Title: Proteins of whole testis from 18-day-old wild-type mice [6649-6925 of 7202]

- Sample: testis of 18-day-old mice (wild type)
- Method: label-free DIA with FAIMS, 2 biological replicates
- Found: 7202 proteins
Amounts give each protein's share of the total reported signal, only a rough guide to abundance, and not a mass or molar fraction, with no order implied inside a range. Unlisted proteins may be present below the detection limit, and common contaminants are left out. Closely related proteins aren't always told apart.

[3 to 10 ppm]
Protein AAR2 homolog (Aar2); Double-stranded RNA-specific editase 1 (Adarb1); Centrosome-associated protein ALMS1 (Alms1); AP-3 complex subunit mu-2 (Ap3m2); Adenomatous polyposis coli protein (Apc); AT-rich interactive domain-containing protein 5B (Arid5b); Ubiquitin-like-conjugating enzyme ATG10 (Atg10); Breakpoint cluster region protein (Bcr); Bromodomain-containing protein 9 (Brd9); F-box/WD repeat-containing protein 1A (Btrc); Calcineurin binding protein 1 (Cabin1); Coiled-coil domain-containing protein 85C (Ccdc85c); Centrosomal protein of 76 kDa (Cep76); Metal transporter CNNM2 (Cnnm2); CCR4-NOT transcription complex subunit 4 (Cnot4); DNA-directed RNA polymerase III subunit RPC9 (Crcp).
m7GpppN-mRNA hydrolase (Dcp2); L-xylulose reductase (Dcxr); ATP-dependent RNA helicase DDX25 (Ddx25); Pikachurin (Egflam); Fanconi anemia group G protein homolog (Fancg); F-box only protein 2 (Fbxo2); F-box/WD repeat-containing protein 5 (Fbxw5); Ganglioside-induced differentiation-associated protein 2 (Gdap2); Gem-associated protein 6 (Gemin6); G-protein coupled receptor-associated sorting protein 1 (Gprasp1); G-protein coupled receptor family C group 5 member B (Gprc5b); Hematopoietic lineage cell-specific protein (Hcls1); HDGF like 1 (Hdgfl1); Integrin alpha-3 (Itga3); Integrin beta-3 (Itgb3); KAT8 regulatory NSL complex subunit 3 (Kansl3).
Leucine-rich repeat-containing protein 17 (Lrrc17); Mitogen-activated protein kinase kinase kinase 15 (Map3k15); Mcf.2 transforming sequence (Mcf2); Tyrosine-protein kinase Mer (Mertk); E3 ubiquitin-protein ligase MIB1 (Mib1); MOB kinase activator 3C (Mob3c); Vacuolar fusion protein MON1 homolog A (Mon1a); Large ribosomal subunit protein mL42 (Mrpl42); Neurobeachin-like protein 2 (Nbeal2); Protein NDRG4 (Ndrg4); NADH dehydrogenase [ubiquinone] 1 alpha subcomplex assembly factor 3 (Ndufaf3); Nuclear factor of activated T-cells 5 (Nfat5); NF-kappa-B inhibitor-interacting Ras-like protein 1 (Nkiras1); Nuclear receptor subfamily 0 group B member 1 (Nr0b1); Nuclear speckle splicing regulatory protein 1 (Nsrp1); Inactive ubiquitin thioesterase OTULINL (Otulinl).
PHD finger protein 1 (Phf1); PHD finger protein 12 (Phf12); Phosphorylase b kinase regulatory subunit alpha, skeletal muscle isoform (Phka1); GPI ethanolamine phosphate transferase 1 (Pign); Phosphatidylinositol 4,5-bisphosphate 3-kinase catalytic subunit beta isoform (Pik3cb); Peptidyl-prolyl cis-trans isomerase (Pin1rt1); Patatin-like phospholipase domain-containing protein 7 (Pnpla7); Protein phosphatase Mn(2+)-dependent 1K (Ppm1k); Proline-rich protein 5 (Prr5); Pentatricopeptide repeat-containing protein 1, mitochondrial (Ptcd1); Tyrosine-protein phosphatase non-receptor type 21 (Ptpn21); Uncharacterized protein CXorf38 homolog (Q8C5K5); Rap guanine nucleotide exchange factor 2 (Rapgef2); RAS guanyl-releasing protein 2 (Rasgrp2); Ras-interacting protein 1 (Rasip1); Putative ribosome-binding factor A, mitochondrial (Rbfa).
RNA exonuclease 1 homolog (Rexo1); E3 ubiquitin-protein ligase RNF130 (Rnf130); Active regulator of SIRT1 (Rps19bp1); RNA pseudouridylate synthase domain-containing protein 1 (Rpusd1); Selenocysteine insertion sequence-binding protein 2-like (Secisbp2l); Sentrin-specific protease 6 (Senp6); Sestrin-3 (Sesn3); Electroneutral sodium bicarbonate exchanger 1 (Slc4a8); SPARC-related modular calcium-binding protein 1 (Smoc1); Protein SSXT (Ss18); Suppressor of tumorigenicity 7 protein (St7); StAR-related lipid transfer protein 4 (Stard4); Extracellular sulfatase Sulf-2 (Sulf2); Transcription factor SPT20 homolog (Supt20h); Tyrosine-protein kinase SYK (Syk); Protein TASOR 2 (Tasor2).
TBC1 domain family member 2B (Tbc1d2b); AP-4 complex accessory subunit Tepsin (Tepsin); Transmembrane protein 39B (Tmem39b); Tumor necrosis factor alpha-induced protein 8-like protein 2 (Tnfaip8l2); Tripartite motif-containing protein 14 (Trim14); Tetratricopeptide repeat protein 17 (Ttc17); Tubulin epsilon chain (Tube1); Ubiquitin/ISG15-conjugating enzyme E2 L6 (Ube2l6); Upstream-binding protein 1 (Ubp1); Serine/threonine-protein kinase ULK1 (Ulk1); Protein N-lysine methyltransferase METTL21D (Vcpkmt); NEDD4-like E3 ubiquitin-protein ligase WWP2 (Wwp2); Zinc finger E-box-binding homeobox 2 (Zeb2); Protrudin (Zfyve27); Zinc finger FYVE domain-containing protein (Zfyve9); Zinc finger and SCAN domain-containing protein 26 (Zscan26).

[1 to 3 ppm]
Long-chain-fatty-acid--CoA ligase 5 (Acsl5); Hydroxyacid-oxoacid transhydrogenase, mitochondrial (Adhfe1); Cytosolic carboxypeptidase 1 (Agtpbp1); Retinaldehyde dehydrogenase 3 (Aldh1a3); Anoctamin-6 (Ano6); Anthrax toxin receptor 2 (Antxr2); Rho GTPase-activating protein 21 (Arhgap21); Rho GTPase-activating protein 23 (Arhgap23); Aryl hydrocarbon receptor nuclear translocator (Arnt); Cyclic AMP-dependent transcription factor ATF-2 (Atf2); Zinc-alpha-2-glycoprotein (Azgp1); RIKEN cDNA B630019K06 gene (B630019K06Rik); B-cell CLL/lymphoma 9-like protein (Bcl9l); Zinc finger protein basonuclin-2 (Bnc2); BTB/POZ domain-containing protein 9 (Btbd9); 18S rRNA (guanine-N(7))-methyltransferase (Bud23); Caspase recruitment domain-containing protein 9 (Card9); Coiled-coil domain-containing protein 172 (Ccdc172); Coiled-coil domain-containing protein 174 (Ccdc174); Coiled-coil domain containing 28A (Ccdc28a); CD302 antigen (Cd302); Platelet glycoprotein 4 (Cd36); Cyclin-dependent kinase 4 inhibitor B (Cdkn2b); Centromere protein P (Cenpp).
Centrosomal protein of 162 kDa (Cep162); Centrosomal protein of 164 kDa (Cep164); Centrosomal protein of 70 kDa (Cep70); CDKN1A interacting zinc finger protein 1 (Ciz1); Calcium-activated chloride channel regulator 3A-1 (Clca3a1); COX assembly mitochondrial protein 2 homolog (Cmc2); C-Maf-inducing protein (Cmip); Protein cramped-like (Cramp1); Beta/gamma crystallin domain-containing protein 3 (Crybg3); Catenin delta-2 (Ctnnd2); CTTNBP2 N-terminal-like protein (Cttnbp2nl); DDB1- and CUL4-associated factor 10 (Dcaf10); Distal membrane-arm assembly complex protein 2 (Dmac2); Dynein, axonemal, heavy chain 7A (Dnah7a); Dynein axonemal light chain 1 (Dnal1); Dystrophin-related protein 2 (Drp2); Probable E3 ubiquitin-protein ligase DTX3 (Dtx3); tRNA-dihydrouridine(20a/20b) synthase [NAD(P)+]-like (Dus4l); Ephrin type-B receptor 4 (Ephb4); DNA excision repair protein ERCC-5 (Ercc5); Glutamate rich 1 (Erich1); Endothelial cell-selective adhesion molecule (Esam); Epithelial splicing regulatory protein 1 (Esrp1); Histone-lysine N-methyltransferase EZH1 (Ezh1).
FAT atypical cadherin 1 (Fat1); Fibulin-1 (Fbln1); F-box only protein 33 (Fbxo33); F-box/WD repeat-containing protein 2 (Fbxw2); Protein fem-1 homolog A-like (Fem1al); Protein fem-1 homolog B (Fem1b); Fibroblast growth factor 2 (Fgf2); FGGY carbohydrate kinase domain-containing protein (Fggy); FERM and PDZ domain-containing protein 1 (Frmpd1); Fucose mutarotase (Fuom); Furin (Furin); Galactosylceramide sulfotransferase (Gal3st1); Erythroid transcription factor (Gata1); Guanylate-binding protein 6 (Gbp6); Predicted gene, 50478 (Gm50478); G protein-coupled receptor kinase 5 (Grk5); Helicase-like transcription factor (Hltf); Histamine N-methyltransferase (Hnmt); Haptoglobin (Hp); Interferon-related developmental regulator 1 (Ifrd1); Intraflagellar transport protein 52 homolog (Ift52); Inhibitor of growth protein 5 (Ing5); IQ domain-containing protein E (Iqce); Interleukin-1 receptor-associated kinase 1 (Irak1).
Interleukin-1 receptor-associated kinase 4 (Irak4); KICSTOR complex protein ITFG2 (Itfg2); Integrin alpha-9 (Itga9); KAT8 regulatory NSL complex subunit 1-like protein (Kansl1l); BTB/POZ domain-containing protein KCTD3 (Kctd3); Kinesin light chain 3 (Klc3); Kelch domain-containing protein 2 (Klhdc2); Phosphatidylcholine-sterol acyltransferase (Lcat); LLGL scribble cell polarity complex component 2 (Llgl2); Limb region 1 protein (Lmbr1); Volume-regulated anion channel subunit LRRC8B (Lrrc8b); Leucine zipper protein 1 (Luzp1); MAD2L1-binding protein (Mad2l1bp); Mitochondrial assembly of ribosomal large subunit protein 1 (Malsu1); Mitogen-activated protein kinase kinase kinase 1 (Map3k1); Mediator of RNA polymerase II transcription subunit 14 (Med14); Homeobox protein Meis1 (Meis1); E3 ubiquitin-protein ligase MIB2 (Mib2); Mesoderm induction early response protein 2 (Mier2); Protein Mis18-alpha (Mis18a); MIT domain-containing protein 1 (Mitd1); MAP kinase-interacting serine/threonine-protein kinase 2 (Mknk2); Carbohydrate-responsive element-binding protein (Mlxipl); rRNA methyltransferase 2, mitochondrial (Mrm2).
Mdm2-binding protein (Mtbp); Methionyl-tRNA formyltransferase, mitochondrial (Mtfmt); Multivesicular body subunit 12B (Mvb12b); Alpha/beta-tubulin-N-acetyltransferase 9 (Nat9); N-myc-interactor (Nmi); Protein NPAT (Npat); Histone-lysine N-methyltransferase NSD3 (Nsd3); 2-oxoglutarate and iron-dependent oxygenase domain-containing protein 2 (Ogfod2); Oligophrenin-1 (Ophn1); Paralemmin-3 (Palm3); Prefoldin subunit 4 (Pfdn4); Progesterone immunomodulatory binding factor 1 (Pibf1); Pirin (Pir); E3 ubiquitin-protein ligase Praja-2 (Pja2); Homeobox protein PKNOX1 (Pknox1); Plexin domain-containing protein 2 (Plxdc2); Centrosomal protein POC5 (Poc5); Periphilin-1 (Pphln1); Protein phosphatase 1 regulatory subunit 16A (Ppp1r16a); PRAME like 13 (Pramel13); Uncharacterized protein C3orf38 homolog (Q3TTL0); Uncharacterized protein KIAA0930 homolog (Q3UE31); Ras-related protein Rab-3D (Rab3d); DNA repair and recombination protein RAD54B (Rad54b).
Ras-like protein family member 12 (Rasl12); Retinol dehydrogenase 10 (Rdh10); Retroelement silencing factor 1 (Resf1); RILP-like protein 1 (Rilpl1); E3 ubiquitin-protein ligase RNF10 (Rnf10); Ring finger protein 113A2 (Rnf113a2); E3 ubiquitin-protein ligase RNF149 (Rnf149); E3 ubiquitin-protein ligase RNF6 (Rnf6); Ribonuclease P protein subunit p25 (Rpp25); RING1 and YY1-binding protein (Rybp); Sal-like protein 4 (Sall4); Succinate dehydrogenase assembly factor 3, mitochondrial (Sdhaf3); Selenocysteine insertion sequence-binding protein 2 (Secisbp2); Semaphorin-5B (Sema5b); Serine (or cysteine) peptidase inhibitor, clade B, member 6c (Serpinb6c); Scm-like with four MBT domains protein 1 (Sfmbt1); SH3 domain-binding protein 5-like (Sh3bp5l); NAD-dependent protein deacetylase sirtuin-3 (Sirt3); Solute carrier family 25 member 32 (Slc25a32); Solute carrier family 35 member E1 (Slc35e1); Solute carrier family 35 member F6 (Slc35f6); Zinc transporter ZIP6 (Slc39a6); Mothers against decapentaplegic homolog 1 (Smad1); Protein-lysine N-methyltransferase SMYD4 (Smyd4).
SNF-related serine/threonine-protein kinase (Snrk); Transcription factor Sp3 (Sp3); Double-stranded RNA-binding protein Staufen homolog 2 (Stau2); Serine/threonine-protein kinase 26 (Stk26); Syntaxin-2 (Stx2); Histone-lysine N-methyltransferase SUV39H1 (Suv39h1); TRPM8 channel-associated factor 1 (Tcaf1); Telomerase protein component 1 (Tep1); Dimethyladenosine transferase 2, mitochondrial (Tfb2m); Transforming growth factor beta-1 proprotein (Tgfb1); Transforming growth factor beta receptor type 3 (Tgfbr3); Thymidine kinase, cytosolic (Tk1); Transmembrane and coiled-coil domains protein 1 (Tmcc1); BOS complex subunit TMEM147 (Tmem147); Proton-transporting V-type ATPase complex assembly regulator TMEM9 (Tmem9); Mitochondrial import receptor subunit TOM40B (Tomm40l); Two pore calcium channel protein 1 (Tpcn1); Trafficking protein particle complex subunit 6A (Trappc6a); Probable tRNA (uracil-O(2)-)-methyltransferase (Trmt44); Tumor protein D52-like 3 (Trpd52l3); Testis-specific gene 10 protein (Tsga10); Tetratricopeptide repeat protein 39B (Ttc39b); Splicing factor U2AF 26 kDa subunit (U2af1l4); Ubinuclein-2 (Ubn2).
Up-regulator of cell proliferation (Urgcp); rRNA-processing protein UTP23 homolog (Utp23); WD repeat domain-containing protein 83 (Wdr83); Wilms tumor protein homolog (Wt1); Solute carrier family 53 member 1 (Xpr1); Protein YIF1A (Yif1a); Zinc finger protein 738 (Zfp738); E3 ubiquitin-protein ligase ZFP91 (Zfp91); Zinc finger protein 462 (Znf462); Zinc finger protein 518A (Znf518a); Zinc finger HIT domain-containing protein 3 (Znhit3); E3 ubiquitin-protein ligase ZNRF1 (Znrf1); Zinc finger SWIM domain-containing protein 3 (Zswim3).